== Metabolites in mock-inoculated Taipei 309 rice plants (GC-TOF MS) ==

Taipei 309 is a japonica rice cultivar that is susceptible to bacterial leaf blight, caused by Xanthomonas oryzae pv. oryzae. These plants were mock-inoculated and serve as the uninfected reference for the susceptible line. Small polar and lipophilic metabolites were extracted with a single solvent, chemically derivatized and measured by gas chromatography time-of-flight mass spectrometry.

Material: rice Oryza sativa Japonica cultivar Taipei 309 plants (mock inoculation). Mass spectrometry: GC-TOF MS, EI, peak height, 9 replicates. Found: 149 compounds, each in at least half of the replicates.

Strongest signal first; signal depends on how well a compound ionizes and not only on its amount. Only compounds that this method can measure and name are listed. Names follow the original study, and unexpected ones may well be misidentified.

Sucrose; Glutamic acid; Aspartic acid; Serine; Pyroglutamic acid; Alanine; myo-Inositol; Malic acid; Phosphoric acid; Benzoic acid; Oxalic acid; Citric acid; Threonine; Shikimic acid; Phytol; Glucose; Dehydroascorbic acid; Glyceric acid; Linolenic acid.
Acetophenone; Maleic acid; Erythrono-1,4-lactone; Glycine; GABA: seen in 5 of 9; Stearic acid; Glycerol 3-phosphate; Valine; Fructose; Palmitic acid; Glucose 1-phosphate; beta-Sitosterol; alpha-Tocopherol or Tocopherol; Isoleucine; Ala-Ala; Glycerol; Putrescine; Threonic acid; 2-Oxoglutaric acid.
Xylitol; Isocitric acid; Phenylalanine; Ribitol; Salicylic acid; Quinic acid; Leucine; Asparagine; Fumaric acid; Erythritol; 6-Deoxyglucitol; Glycerol 3-galactoside or Galactosylglycerol; Glutamine; Pantothenic acid; Lactic acid; Mannitol; N-Acetylmannosamine; Arabitol; Heptadecanoic acid.
Tyrosine; Succinic acid; Allantoin; Lactobionic acid; Pelargonic acid; Inulobiose; Capric acid; Fucose or Rhamnose; Phenol; Threitol; Proline; Pyruvic acid; Stigmasterol; Sorbitol; 5-Hydroxynorvaline; Lauric acid; Galactinol; Sinapic acid; Lignoceric acid.
Isothreonic acid; Raffinose; 4-Hydroxyphenyl-2-ethylglucopyranoside; Linoleic acid; Benzyl alcohol; 2-Deoxyerythritol; Salicin; 2-Phenylpropanol; Urea; Isonicotinic acid; 2-Hydroxyglutaric acid; Lysine; Trehalose; Phosphoethanolamine; Montanic acid; p-Coumaric acid; Xylose; Diacetone alcohol; Cellobiose.
Arginine or Ornithine; Melibiose; Cysteine; Erythronic acid; Cerotic acid; N-Acetylglutamic acid; Gentiobiose; Inulotriose; 1,2-Anhydro-myo-inositol; Levoglucosan; Arachidic acid; Arabinose; Pipecolic acid; Iso-galactinol; Glycolic acid; Pentadecanoic acid; Xylulose; Ferulic acid; Leucrose.
5-Methoxytryptamine; gamma-Tocopherol; Galactose; Glucose 6-phosphate; Cellobiotol; 2-Pyrrolidinone; 1-Tridecanol; N-Methylalanine; Citrulline; Idonic acid; Elaidic acid; Methionine; Aconitic acid; Glycerol 2-phosphate; Oleic acid; cis-Sinapic acid; Arbutin; Ornithine; Ribose.
Palmitoleic acid; Vanillic acid; Inositol 4-phosphate; AMP; MG 16:0; Ribonic acid; Galactonic acid; 2,5-Dihydroxypyrazine; beta-Alanine; Octadecanol; Enolpyruvic acid; Mannonic acid; Gluconic acid; Glucoheptulose; 1,3-Propanediol; Guanosine.

Sucrose, the amino acids glutamate, aspartate, serine and alanine, and the organic acids malate and citrate lead the list, as expected for photosynthetic tissue. Phytol, released from chlorophyll, and linolenic acid, the main fatty acid of chloroplast membranes, also rank high. Pyroglutamic acid can form partly from glutamate and glutamine during derivatization, so its level need not reflect the living tissue.